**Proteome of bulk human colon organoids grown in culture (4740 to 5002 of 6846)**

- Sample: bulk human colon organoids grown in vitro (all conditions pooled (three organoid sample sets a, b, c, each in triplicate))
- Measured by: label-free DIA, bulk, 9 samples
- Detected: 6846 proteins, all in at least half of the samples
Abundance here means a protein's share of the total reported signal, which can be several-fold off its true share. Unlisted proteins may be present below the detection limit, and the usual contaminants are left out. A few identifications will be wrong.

| Gene | Protein | Abundance (ppm) |
| --- | --- | --- |
| ATP13A1 | Endoplasmic reticulum transmembrane helix translocase | 7.8 |
| FRS2 | Fibroblast growth factor receptor substrate 2 | 7.8 |
| ZFAND5 | AN1-type zinc finger protein 5 | 7.8 |
| SP6 | Transcription factor Sp6 | 7.8 |
| URB1 | Nucleolar pre-ribosomal-associated protein 1 | 7.8 |
| PTPRN2 | Receptor-type tyrosine-protein phosphatase N2 | 7.8 |
| PJA2 | E3 ubiquitin-protein ligase Praja-2 | 7.8 |
| DNAJB12 | DnaJ homolog subfamily B member 12 | 7.8 |
| ASCC1 | Activating signal cointegrator 1 complex subunit 1 | 7.8 |
| TBC1D9B | TBC1 domain family member 9B | 7.8 |
| CNTRL | Centriolin | 7.8 |
| GTPBP10 | GTP-binding protein 10 | 7.8 |
| POFUT1 | GDP-fucose protein O-fucosyltransferase 1 | 7.8 |
| ARHGAP5 | Rho GTPase-activating protein 5 | 7.8 |
| PEX5 | Peroxisomal targeting signal 1 receptor | 7.8 |
| CRACDL | CRACD-like protein | 7.8 |
| PC | Pyruvate carboxylase, mitochondrial | 7.8 |
| UTP6 | U3 small nucleolar RNA-associated protein 6 homolog | 7.8 |
| MTIF3 | Translation initiation factor IF-3, mitochondrial | 7.8 |
| CLCC1 | Chloride channel CLIC-like protein 1 | 7.8 |
| SMN1 | Survival motor neuron protein | 7.8 |
| STC2 | Stanniocalcin-2 | 7.8 |
| SLC35A3 | UDP-N-acetylglucosamine transporter | 7.8 |
| CNOT7 | CCR4-NOT transcription complex subunit 7 | 7.8 |
| GPRIN2 | G protein-regulated inducer of neurite outgrowth 2 | 7.8 |
| MBD3 | Methyl-CpG-binding domain protein 3 | 7.8 |
| RAB3D | Ras-related protein Rab-3D | 7.8 |
| ALG5 | Dolichyl-phosphate beta-glucosyltransferase | 7.8 |
| ARMC10 | Armadillo repeat-containing protein 10 | 7.8 |
| DYRK1A | Dual specificity tyrosine-phosphorylation-regulated kinase 1A | 7.8 |
| RPS19BP1 | Active regulator of SIRT1 | 7.8 |
| TAPT1 | Transmembrane anterior posterior transformation protein 1 homolog | 7.8 |
| MBLAC2 | Acyl-coenzyme A thioesterase MBLAC2 | 7.8 |
| NIFK | MKI67 FHA domain-interacting nucleolar phosphoprotein | 7.8 |
| UTP3 | Something about silencing protein 10 | 7.8 |
| DHX38 | Pre-mRNA-splicing factor ATP-dependent RNA helicase PRP16 | 7.8 |
| TOP2A | DNA topoisomerase 2-alpha | 7.7 |
| DDX54 | ATP-dependent RNA helicase DDX54 | 7.7 |
| KDM5C | Lysine-specific demethylase 5C | 7.7 |
| ISG20 | Interferon-stimulated gene 20 kDa protein | 7.7 |
| DVL1/DVL1P1 | Segment polarity protein dishevelled homolog DVL-1 | 7.7 |
| ALAS1 | 5-aminolevulinate synthase, non-specific, mitochondrial | 7.7 |
| TSPAN14 | Tetraspanin-14 | 7.7 |
| TMEM43 | Transmembrane protein 43 | 7.7 |
| CXXC5 | CXXC-type zinc finger protein 5 | 7.7 |
| COMMD6 | COMM domain-containing protein 6 | 7.7 |
| FARP2 | FERM, ARHGEF and pleckstrin domain-containing protein 2 | 7.7 |
| ADISSP | Adipose-secreted signaling protein | 7.7 |
| UBR5 | E3 ubiquitin-protein ligase UBR5 | 7.7 |
| HACL1 | 2-hydroxyacyl-CoA lyase 1 | 7.7 |
| PPP3CB | Serine/threonine-protein phosphatase 2B catalytic subunit beta isoform | 7.7 |
| NDUFAF1 | Complex I intermediate-associated protein 30, mitochondrial | 7.7 |
| MCAT | Malonyl-CoA-acyl carrier protein transacylase, mitochondrial | 7.7 |
| DDX60 | Probable ATP-dependent RNA helicase DDX60 | 7.7 |
| NELFCD | Negative elongation factor C/D | 7.7 |
| GTF2E2 | Transcription initiation factor IIE subunit beta | 7.7 |
| EXOSC9 | Exosome complex component RRP45 | 7.7 |
| USP54 | Ubiquitin carboxyl-terminal hydrolase 54 | 7.7 |
| RRM1 | Ribonucleoside-diphosphate reductase large subunit | 7.7 |
| KDM3A | Lysine-specific demethylase 3A | 7.7 |
| FAM221A | Protein FAM221A | 7.7 |
| COG1 | Conserved oligomeric Golgi complex subunit 1 | 7.7 |
| CBL | E3 ubiquitin-protein ligase CBL | 7.6 |
| AMACR | Alpha-methylacyl-CoA racemase | 7.6 |
| MFF | Mitochondrial fission factor | 7.6 |
| AASDHPPT | L-aminoadipate-semialdehyde dehydrogenase-phosphopantetheinyl transferase | 7.6 |
| ABCB7 | Iron-sulfur clusters transporter ABCB7, mitochondrial | 7.6 |
| DNAJC16 | DnaJ homolog subfamily C member 16 | 7.6 |
| TFE3 | Transcription factor E3 | 7.6 |
| LAS1L | Ribosomal biogenesis protein LAS1L | 7.6 |
| SUOX | Sulfite oxidase, mitochondrial | 7.6 |
| XAB2 | Pre-mRNA-splicing factor SYF1 | 7.6 |
| AARS2 | Alanine--tRNA ligase, mitochondrial | 7.6 |
| PARP12 | Protein mono-ADP-ribosyltransferase PARP12 | 7.6 |
| FBXO22 | F-box only protein 22 | 7.6 |
| PANK4 | 4'-phosphopantetheine phosphatase | 7.6 |
| GINS4 | DNA replication complex GINS protein SLD5 | 7.6 |
| STK38L | Serine/threonine-protein kinase 38-like | 7.6 |
| MPZL2 | Myelin protein zero-like protein 2 | 7.6 |
| PEX3 | Peroxisomal biogenesis factor 3 | 7.6 |
| LIG3 | DNA ligase 3 | 7.6 |
| FOXK2 | Forkhead box protein K2 | 7.6 |
| INPP4B | Inositol polyphosphate 4-phosphatase type II | 7.6 |
| FLAD1 | FAD synthase | 7.6 |
| PHF14 | PHD finger protein 14 | 7.6 |
| SHB | SH2 domain-containing adapter protein B | 7.6 |
| ARMC1 | Armadillo repeat-containing protein 1 | 7.6 |
| SIRT6 | NAD-dependent protein deacylase sirtuin-6 | 7.6 |
| HOMER1 | Homer protein homolog 1 | 7.6 |
| GINS2 | DNA replication complex GINS protein PSF2 | 7.6 |
| SATB2 | DNA-binding protein SATB2 | 7.6 |
| NFIB | Nuclear factor 1 B-type | 7.6 |
| TSR1 | Pre-rRNA-processing protein TSR1 homolog | 7.5 |
| KLC2 | Kinesin light chain 2 | 7.5 |
| SELENOS | Selenoprotein S | 7.5 |
| EP300 | Histone acetyltransferase p300 | 7.5 |
| RAP1GAP2 | Rap1 GTPase-activating protein 2 | 7.5 |
| ZNF281 | Zinc finger protein 281 | 7.5 |
| MIDEAS | Mitotic deacetylase-associated SANT domain protein | 7.5 |
| PKLR | Pyruvate kinase PKLR | 7.5 |
| SHPK | Sedoheptulokinase | 7.5 |
| ERGIC3 | Endoplasmic reticulum-Golgi intermediate compartment protein 3 | 7.5 |
| RPTOR | Regulatory-associated protein of mTOR | 7.5 |
| MED12 | Mediator of RNA polymerase II transcription subunit 12 | 7.5 |
| SEPTIN6 | Septin-6 | 7.5 |
| HSD11B2 | 11-beta-hydroxysteroid dehydrogenase type 2 | 7.5 |
| ST3GAL1 | CMP-N-acetylneuraminate-beta-galactosamide-alpha-2,3-sialyltransferase 1 | 7.5 |
| ARAF | Serine/threonine-protein kinase A-Raf | 7.5 |
| TGS1 | Trimethylguanosine synthase | 7.5 |
| XRN1 | 5'-3' exoribonuclease 1 | 7.5 |
| HSD17B8 | (3R)-3-hydroxyacyl-CoA dehydrogenase | 7.5 |
| VPS51 | Vacuolar protein sorting-associated protein 51 homolog | 7.5 |
| CNTROB | Centrobin | 7.5 |
| ERBB3 | Receptor tyrosine-protein kinase erbB-3 | 7.5 |
| ATPAF1 | ATP synthase mitochondrial F1 complex assembly factor 1 | 7.5 |
| LRRC66 | Leucine-rich repeat-containing protein 66 | 7.5 |
| MTFMT | Methionyl-tRNA formyltransferase, mitochondrial | 7.5 |
| CWC25 | Pre-mRNA-splicing factor CWC25 homolog | 7.5 |
| DCAF8 | DDB1- and CUL4-associated factor 8 | 7.5 |
| MAP3K4 | Mitogen-activated protein kinase kinase kinase 4 | 7.5 |
| ATL2 | Atlastin-2 | 7.5 |
| EPB41L5 | Band 4.1-like protein 5 | 7.5 |
| GAS6 | Growth arrest-specific protein 6 | 7.5 |
| ANKRD28 | Serine/threonine-protein phosphatase 6 regulatory ankyrin repeat subunit A | 7.5 |
| GPATCH4 | G patch domain-containing protein 4 | 7.5 |
| OMA1 | Metalloendopeptidase OMA1, mitochondrial | 7.4 |
| METTL14 | N(6)-adenosine-methyltransferase non-catalytic subunit METTL14 | 7.4 |
| ACSS1 | Acetyl-coenzyme A synthetase 2-like, mitochondrial | 7.4 |
| D2HGDH | D-2-hydroxyglutarate dehydrogenase, mitochondrial | 7.4 |
| MNT | Max-binding protein MNT | 7.4 |
| UGGT2 | UDP-glucose:glycoprotein glucosyltransferase 2 | 7.4 |
| SCFD2 | Sec1 family domain-containing protein 2 | 7.4 |
| FNBP1 | Formin-binding protein 1 | 7.4 |
| EHBP1 | EH domain-binding protein 1 | 7.4 |
| TRAPPC2L | Trafficking protein particle complex subunit 2-like protein | 7.4 |
| UBE2Q1 | Ubiquitin-conjugating enzyme E2 Q1 | 7.4 |
| PDK4 | [Pyruvate dehydrogenase (acetyl-transferring)] kinase isozyme 4, mitochondrial | 7.4 |
| TGM2 | Protein-glutamine gamma-glutamyltransferase 2 | 7.4 |
| RAB13 | Ras-related protein Rab-13 | 7.4 |
| PLEKHF1 | Pleckstrin homology domain-containing family F member 1 | 7.4 |
| ARHGAP4 | Rho GTPase-activating protein 4 | 7.4 |
| SIK3 | Serine/threonine-protein kinase SIK3 | 7.3 |
| DCTN5 | Dynactin subunit 5 | 7.3 |
| FOCAD | Focadhesin | 7.3 |
| TRIM5 | Tripartite motif-containing protein 5 | 7.3 |
| RPF1 | Ribosome production factor 1 | 7.3 |
| SURF1 | Surfeit locus protein 1 | 7.3 |
| ANLN | Anillin | 7.3 |
| ELP2 | Elongator complex protein 2 | 7.3 |
| ATP2B3 | Plasma membrane calcium-transporting ATPase 3 | 7.3 |
| MAN2B2 | Epididymis-specific alpha-mannosidase | 7.3 |
| SLC25A10 | Mitochondrial dicarboxylate carrier | 7.3 |
| NEDD1 | Protein NEDD1 | 7.3 |
| CELF2 | CUGBP Elav-like family member 2 | 7.3 |
| ANKRD22 | Ankyrin repeat domain-containing protein 22 | 7.3 |
| SPRYD7 | SPRY domain-containing protein 7 | 7.3 |
| SAAL1 | Protein SAAL1 | 7.3 |
| HAUS1 | HAUS augmin-like complex subunit 1 | 7.3 |
| NGRN | Neugrin | 7.3 |
| STX18 | Syntaxin-18 | 7.3 |
| HEATR3 | HEAT repeat-containing protein 3 | 7.3 |
| MORC2 | ATPase MORC2 | 7.3 |
| SI | Sucrase-isomaltase, intestinal | 7.3 |
| JPH1 | Junctophilin-1 | 7.3 |
| CGNL1 | Cingulin-like protein 1 | 7.3 |
| BANP | Protein BANP | 7.3 |
| RAB32 | Ras-related protein Rab-32 | 7.3 |
| NOX1 | NADPH oxidase 1 | 7.3 |
| OTUD7B | OTU domain-containing protein 7B | 7.3 |
| FLRT3 | Leucine-rich repeat transmembrane protein FLRT3 | 7.3 |
| FECH | Ferrochelatase, mitochondrial | 7.2 |
| CENPB | Major centromere autoantigen B | 7.2 |
| NR2F6 | Nuclear receptor subfamily 2 group F member 6 | 7.2 |
| VMA12 | Vacuolar ATPase assembly protein VMA12 | 7.2 |
| NDUFS7 | NADH dehydrogenase [ubiquinone] iron-sulfur protein 7, mitochondrial | 7.2 |
| MBOAT7 | Membrane-bound acylglycerophosphatidylinositol O-acyltransferase MBOAT7 | 7.2 |
| VPS50 | Syndetin | 7.2 |
| RFXAP | Regulatory factor X-associated protein | 7.2 |
| WASHC5 | WASH complex subunit 5 | 7.2 |
| CASKIN2 | Caskin-2 | 7.2 |
| KANK1 | KN motif and ankyrin repeat domain-containing protein 1 | 7.2 |
| TBC1D13 | TBC1 domain family member 13 | 7.2 |
| ARHGAP21 | Rho GTPase-activating protein 21 | 7.2 |
| EXD2 | Exonuclease 3'-5' domain-containing protein 2 | 7.2 |
| SMYD5 | Protein-lysine N-trimethyltransferase SMYD5 | 7.2 |
| DHX16 | Pre-mRNA-splicing factor ATP-dependent RNA helicase DHX16 | 7.2 |
| IL33 | Interleukin-33 | 7.2 |
| PALD1 | Paladin | 7.2 |
| ASPSCR1 | Tether containing UBX domain for GLUT4 | 7.2 |
| SDC4 | Syndecan-4 | 7.2 |
| POP7 | Ribonuclease P protein subunit p20 | 7.2 |
| UBL3 | Ubiquitin-like protein 3 | 7.2 |
| PAK1IP1 | p21-activated protein kinase-interacting protein 1 | 7.2 |
| TMEM115 | Transmembrane protein 115 | 7.2 |
| AATK | Serine/threonine-protein kinase LMTK1 | 7.2 |
| DPH2 | 2-(3-amino-3-carboxypropyl)histidine synthase subunit 2 | 7.2 |
| FAM91A1 | Protein FAM91A1 | 7.2 |
| EEFSEC | Selenocysteine-specific elongation factor | 7.2 |
| TOE1 | Target of EGR1 protein 1 | 7.2 |
| ATAD2B | ATPase family AAA domain-containing protein 2B | 7.1 |
| GPT2 | Alanine aminotransferase 2 | 7.1 |
| PLXNB1 | Plexin-B1 | 7.1 |
| SLC9A3 | Sodium/hydrogen exchanger 3 | 7.1 |
| PALS2 | Protein PALS2 | 7.1 |
| RBM34 | RNA-binding protein 34 | 7.1 |
| EXOSC2 | Exosome complex component RRP4 | 7.1 |
| GTF3C6 | General transcription factor 3C polypeptide 6 | 7.1 |
| LIG1 | DNA ligase 1 | 7.1 |
| KIF13A | Kinesin-like protein KIF13A | 7.1 |
| TTC27 | Tetratricopeptide repeat protein 27 | 7.1 |
| TUBB4A | Tubulin beta-4A chain | 7.1 |
| SCEL | Sciellin | 7.1 |
| SGPL1 | Sphingosine-1-phosphate lyase 1 | 7.1 |
| CAMKK2 | Calcium/calmodulin-dependent protein kinase kinase 2 | 7.1 |
| TRAPPC12 | Trafficking protein particle complex subunit 12 | 7.1 |
| IKBIP | Inhibitor of nuclear factor kappa-B kinase-interacting protein | 7.1 |
| DHX8 | ATP-dependent RNA helicase DHX8 | 7.1 |
| AURKA | Aurora kinase A | 7.1 |
| SLC6A14 | Sodium- and chloride-dependent neutral and basic amino acid transporter B(0+) | 7.1 |
| GTF3C5 | General transcription factor 3C polypeptide 5 | 7.1 |
| JMJD8 | JmjC domain-containing protein 8 | 7.1 |
| CC2D1B | Coiled-coil and C2 domain-containing protein 1B | 7.1 |
| YME1L1 | ATP-dependent zinc metalloprotease YME1L1 | 7.1 |
| SRP19 | Signal recognition particle 19 kDa protein | 7.1 |
| BCAM | Basal cell adhesion molecule | 7.1 |
| KIF23 | Kinesin-like protein KIF23 | 7.1 |
| KIF1B | Kinesin-like protein KIF1B | 7.1 |
| MCM3AP | Germinal-center associated nuclear protein | 7.1 |
| DNAJB4 | DnaJ homolog subfamily B member 4 | 7.1 |
| MYZAP | Myocardial zonula adherens protein | 7.1 |
| PRKCZ | Protein kinase C zeta type | 7 |
| HMOX1 | Heme oxygenase 1 | 7 |
| RSRC1 | Serine/Arginine-related protein 53 | 7 |
| CD248 | Endosialin | 7 |
| OTUD4 | OTU domain-containing protein 4 | 7 |
| CADM1 | Cell adhesion molecule 1 | 7 |
| SLC35B2 | Adenosine 3'-phospho 5'-phosphosulfate transporter 1 | 7 |
| SMG7 | Nonsense-mediated mRNA decay factor SMG7 | 7 |
| TYW5 | tRNA wybutosine-synthesizing protein 5 | 7 |
| UBR1 | E3 ubiquitin-protein ligase UBR1 | 7 |
| TBC1D2 | TBC1 domain family member 2A | 7 |
| ERICH1 | Glutamate-rich protein 1 | 7 |
| NEDD4 | E3 ubiquitin-protein ligase NEDD4 | 7 |
| DCAF13 | DDB1- and CUL4-associated factor 13 | 7 |
| MGAT4B | Alpha-1,3-mannosyl-glycoprotein 4-beta-N-acetylglucosaminyltransferase B | 7 |
| COQ5 | 2-methoxy-6-polyprenyl-1,4-benzoquinol methylase, mitochondrial | 7 |
| MAN2C1 | Alpha-mannosidase 2C1 | 7 |
| SETD3 | Actin-histidine N-methyltransferase | 7 |
| TOGARAM1 | TOG array regulator of axonemal microtubules protein 1 | 7 |
| EAPP | E2F-associated phosphoprotein | 7 |
| ACTR10 | Actin-related protein 10 | 7 |
| NUDT6 | Nucleoside diphosphate-linked moiety X motif 6 | 7 |
| NFIA | Nuclear factor 1 A-type | 7 |
| UTP20 | Small subunit processome component 20 homolog | 7 |
| SPTBN2 | Spectrin beta chain, non-erythrocytic 2 | 7 |
| HAUS8 | HAUS augmin-like complex subunit 8 | 7 |
| P4HTM | Transmembrane prolyl 4-hydroxylase | 7 |
| CYP3A5 | Cytochrome P450 3A5 | 7 |
| NEK7 | Serine/threonine-protein kinase Nek7 | 7 |
| ISYNA1 | Inositol-3-phosphate synthase 1 | 7 |
| ZNF384 | Zinc finger protein 384 | 7 |
| TMEM11 | Transmembrane protein 11, mitochondrial | 7 |
| ATP9A | Probable phospholipid-transporting ATPase IIA | 7 |